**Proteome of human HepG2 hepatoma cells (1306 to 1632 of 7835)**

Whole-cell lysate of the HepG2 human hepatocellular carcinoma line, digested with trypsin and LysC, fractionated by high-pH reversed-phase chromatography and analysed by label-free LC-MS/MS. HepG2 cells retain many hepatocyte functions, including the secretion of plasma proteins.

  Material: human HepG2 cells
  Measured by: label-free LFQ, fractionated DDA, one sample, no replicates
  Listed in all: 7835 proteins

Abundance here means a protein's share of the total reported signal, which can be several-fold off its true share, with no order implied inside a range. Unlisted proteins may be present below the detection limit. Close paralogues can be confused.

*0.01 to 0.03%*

| gene | accession |
| --- | --- |
| AARS2 | Q5JTZ9 |
| AASS | Q9UDR5 |
| ACAD9 | Q9H845 |
| ACO1 | P21399 |
| ACOT7 | O00154 |
| ACOX1 | Q15067 |
| ACTR1A | P61163 |
| ADSL | P30566 |
| ADSS2 | P30520 |
| AGT | P01019 |
| AHCTF1 | Q8WYP5 |
| AIP | B7SBB1 |
| AK1 | P00568 |
| AKAP1 | Q92667 |
| ALCAM | Q13740 |
| ALDH16A1 | Q8IZ83 |
| AP3B1 | O00203 |
| AP3D1 | O14617 |
| ARFGAP1 | Q8N6T3 |
| ARHGAP1 | Q07960 |
| ARHGEF1 | Q92888 |
| ARPC5 | O15511 |
| ARSB | P15848 |
| ASGR2 | P07307 |
| ASL | P04424 |
| ASPSCR1 | Q9BZE9 |
| ASS1 | P00966 |
| ATP6V1C1 | P21283 |
| ATP6V1E1 | P36543 |
| ATXN10 | Q9UBB4 |
| B2M | P61769 |
| BCCIP | Q9P287 |
| BTF3 | P20290 |
| BYSL | Q13895 |
| C6orf11 | B0UZZ8 |
| CADM1 | Q9BY67 |
| CAPRIN1 | Q14444 |
| CAST | A0A0C4DGB5 |
| CBS | P35520 |
| CD99 | P14209 |
| CDK11A | Q9UQ88 |
| CDK12 | Q9NYV4 |
| CEACAM1 | P13688 |
| CHDH | Q8NE62 |
| CHMP4B | Q9H444 |
| CISD1 | Q9NZ45 |
| CLGN | O14967 |
| CLIP1 | P30622 |
| CNBP | P62633 |
| CNN3 | Q15417 |
| COA3 | Q9Y2R0 |
| COBLL1 | A0A0X1KG75 |
| COPS4 | Q9BT78 |
| COX7C | P15954 |
| CPS1 | P31327 |
| CRAT | P43155 |
| CSNK2A2 | P19784 |
| CTNNBL1 | Q8WYA6 |
| CUL1 | Q13616 |
| CUL4A | Q13619 |
| CUL4B | Q13620 |
| CXADR | P78310 |
| CYC1 | P08574 |
| DAP3 | P51398 |
| DBNL | Q9UJU6 |
| DCAF13 | Q9NV06 |
| DDI2 | Q5TDH0 |
| DDX47 | Q9H0S4 |
| DDX54 | Q8TDD1 |
| DDX56 | Q9NY93 |
| DKFZp686P17171 | Q63HR1 |
| DLG1 | A0A0C4DFT3 |
| DNAJC3 | Q13217 |
| DNAJC7 | Q99615 |
| DNAJC9 | Q8WXX5 |
| DOCK7 | Q96N67 |
| DSG2 | Q14126 |
| DUT | P33316 |
| DYNC1LI2 | O43237 |
| EBP | Q15125 |
| EDF1 | O60869 |
| EHBP1 | Q8NDI1 |
| EHHADH | Q08426 |
| EIF1AX | P47813 |
| EIF2A | Q9BY44 |
| EIF3K | Q9UBQ5 |
| EIF4A2 | Q14240 |
| EIF4EBP1 | Q13541 |
| ENO2 | P09104 |
| EPS15L1 | Q9UBC2 |
| ERGIC1 | Q969X5 |
| ETHE1 | O95571 |
| EWSR1 | Q01844 |
| FAF2 | Q96CS3 |
| FAHD1 | Q6P587 |
| FAM136A | Q96C01 |
| FAM169A | Q9Y6X4 |
| FAM98B | Q52LJ0 |
| FARP1 | Q9Y4F1 |
| FDFT1 | P37268 |
| FILIP1L | Q4L180 |
| FLII | Q13045 |
| FMNL2 | Q96PY5 |
| FNDC3B | Q53EP0 |
| FTO | Q9C0B1 |
| FXR1 | P51114 |
| GALE | Q14376 |
| GALM | Q96C23 |
| GALNT2 | Q10471 |
| GBE1 | Q04446 |
| GCLC | P48506 |
| GET3 | O43681 |
| GFM1 | E5KND7 |
| GGCX | A7YA96 |
| GGT1/GGT3P/GGT2P | P19440 |
| GNAI2 | P04899 |
| GNL2 | Q13823 |
| GOLGA4 | Q13439 |
| GRSF1 | Q12849 |
| GSTA1/GSTA2/GSTA3 | P08263 |
| GSTK1 | Q9Y2Q3 |
| GTF2F2 | P13984 |
| HAGH | Q16775 |
| HBS1L | Q9Y450 |
| HEXA | P06865 |
| HGS | O14964 |
| HMGB3 | O15347 |
| HMGCS1 | Q01581 |
| HMGN1 | P05114 |
| HMOX2 | P30519 |
| HPCAL1 | P37235 |
| IGSF1 | Q8N6C5 |
| IK | Q13123 |
| ILVBL | A1L0T0 |
| IRF2BP2 | Q7Z5L9 |
| ITGA6 | P23229 |
| JPT2 | Q9H910 |
| KATNAL2 | Q8IYT4 |
| KPNA4 | O00629 |
| KRR1 | Q13601 |
| KYNU | Q16719 |
| LAMP2 | P13473 |
| LANCL1 | O43813 |
| LEMD2 | Q8NC56 |
| LGALS3 | P17931 |
| LGALS3BP | Q08380 |
| LIG3 | P49916 |
| LSM4 | Q9Y4Z0 |
| LYPLA1 | O75608 |
| LYPLA2 | O95372 |
| MAN1A1 | P33908 |
| MAOA | P21397 |
| MARCKSL1 | P49006 |
| MAT2B | Q9NZL9 |
| MAVS | Q7Z434 |
| MCM7 | P33993 |
| METAP1 | P53582 |
| MGME1 | Q9BQP7 |
| MGST1 | P10620 |
| MIA3 | Q5JRA6 |
| MPHOSPH10 | O00566 |
| MRE11 | P49959 |
| MRPL19 | P49406 |
| MRPL39 | Q9NYK5 |
| MRPL45 | Q9BRJ2 |
| MRPL46 | Q9H2W6 |
| MRPS23 | Q9Y3D9 |
| MRPS27 | Q92552 |
| MRPS5 | P82675 |
| MRPS7 | Q9Y2R9 |
| MSH2 | P43246 |
| MTPN | P58546 |
| MYG1 | Q9HB07 |
| MYO18A | Q92614 |
| NAA10 | P41227 |
| NAE1 | Q13564 |
| NCEH1 | Q6PIU2 |
| NCKAP1 | Q9Y2A7 |
| NCLN | Q969V3 |
| NDUFA12 | Q9UI09 |
| NDUFA13 | Q9P0J0 |
| NDUFA5 | Q16718 |
| NDUFAB1 | O14561 |
| NDUFAF2 | Q8N183 |
| NDUFB10 | O96000 |
| NDUFS6 | O75380 |
| NDUFV2 | P19404 |
| NOC2L | Q9Y3T9 |
| NOC4L | Q9BVI4 |
| NOL6 | Q9H6R4 |
| NRDC | O43847 |
| NSDHL | Q15738 |
| NUCKS1 | Q9H1E3 |
| NUP160 | Q12769 |
| NUP50 | Q9UKX7 |
| NUP54 | Q7Z3B4 |
| NUP62 | P37198 |
| OGFOD1 | Q8N543 |
| OPLAH | O14841 |
| OXSR1 | O95747 |
| P3H1 | Q32P28 |
| PAFAH1B1 | P43034 |
| PAH | P00439 |
| PCBD1 | P61457 |
| PCM1 | B9EIS5 |
| PCNP | Q8WW12 |
| PDCD6 | O75340 |
| PDXK | O00764 |
| PECR | Q9BY49 |
| PFDN6 | O15212 |
| PGLS | O95336 |
| PGP | A6NDG6 |
| PHF5A | Q7RTV0 |
| PLRG1 | O43660 |
| PLXNB2 | O15031 |
| POLDIP3 | Q9BY77 |
| POLR1A | O95602 |
| PPP1CB | P62140 |
| PPP2R2A | P63151 |
| PPP5C | P53041 |
| PPP6R3 | Q5H9R7 |
| PRKCA | P17252 |
| PRKRA | O75569 |
| PRNP | P04156 |
| PRPF4 | O43172 |
| PRPS2 | P11908 |
| PRRC2A | P48634 |
| PSIP1 | O75475 |
| PSMA2 | P25787 |
| PSMB3 | P49720 |
| PSMD12 | O00232 |
| PSMD5 | Q16401 |
| PSMD9 | O00233 |
| PSME4 | Q14997 |
| PTPA | Q15257 |
| PTPN11 | Q06124 |
| PUM3 | Q15397 |
| PUS7 | Q96PZ0 |
| Q86U75 | Q86U75 |
| QDPR | P09417 |
| RAE1 | P78406 |
| RALA | P11233 |
| RANBP3 | Q9H6Z4 |
| RAVER1 | Q8IY67 |
| RELA | Q04206 |
| RNF213 | Q63HN8 |
| RNPS1 | Q15287 |
| RO60 | P10155 |
| RPF2 | Q9H7B2 |
| RPL7L1 | Q6DKI1 |
| RPS10 | P46783 |
| S100A6 | P06703 |
| SCO1 | O75880 |
| SCRIB | A0A0G2JPP5 |
| SEC16A | F1T0I1 |
| SEL1L | Q9UBV2 |
| SELENBP1 | Q13228 |
| SF1 | Q15637 |
| SH3GL1 | Q99961 |
| SHTN1 | A0MZ66 |
| SLC25A24 | Q6NUK1 |
| SLC35F3 | Q8IY50 |
| SMARCA1 | P28370 |
| SMARCA4 | P51532 |
| SMC2 | O95347 |
| SMC4 | Q9NTJ3 |
| SMS | P52788 |
| SNRPC | P09234 |
| SNRPD1 | P62314 |
| SNRPF | P62306 |
| SNX2 | O60749 |
| SNX6 | Q9UNH7 |
| SPATS2L | Q9NUQ6 |
| SQOR | Q9Y6N5 |
| SRP14 | P37108 |
| SRP72 | O76094 |
| SRPRA | P08240 |
| SRSF10 | O75494 |
| STIM1 | Q13586 |
| STK26 | Q9P289 |
| STT3B | Q8TCJ2 |
| SURF4 | O15260 |
| TARDBP | Q13148 |
| TARS2 | Q9BW92 |
| TBC1D4 | O60343 |
| TGM2 | P21980 |
| THOC2 | Q8NI27 |
| TIAL1 | Q01085 |
| TIMM50 | Q3ZCQ8 |
| TMED2 | Q15363 |
| TMED7 | Q9Y3B3 |
| TMEM97 | Q5BJF2 |
| TMOD3 | Q9NYL9 |
| TMT1A | Q9H8H3 |
| TNS3 | Q68CZ2 |
| TOMM20 | Q15388 |
| TOMM34 | Q15785 |
| TOP2A | P11388 |
| TOP2B | Q02880 |
| TOR1AIP1 | Q5JTV8 |
| TPP1 | O14773 |
| TSNAX | Q99598 |
| TUBA1C | Q9BQE3 |
| U2AF1 | Q01081 |
| UBE2O | Q9C0C9 |
| UBE2Z | Q9H832 |
| UBQLN1 | Q9UMX0 |
| UFL1 | O94874 |
| UQCRQ | O14949 |
| UROD | P06132 |
| USP10 | Q14694 |
| UTP14A | Q9BVJ6 |
| UTP15 | Q8TED0 |
| VAMP3 | Q15836 |
| VASP | P50552 |
| VPS29 | Q9UBQ0 |
| WDR3 | Q9UNX4 |
| XPO7 | Q9UIA9 |
| XPOT | O43592 |
| YARS2 | Q9Y2Z4 |
| YBX3 | P16989 |
| YLPM1 | P49750 |
| ZC3H15 | Q8WU90 |
| ZFR | Q96KR1 |
| ZNF207 | O43670 |
| ZNF326 | Q5BKZ1 |
| ZYX | Q15942 |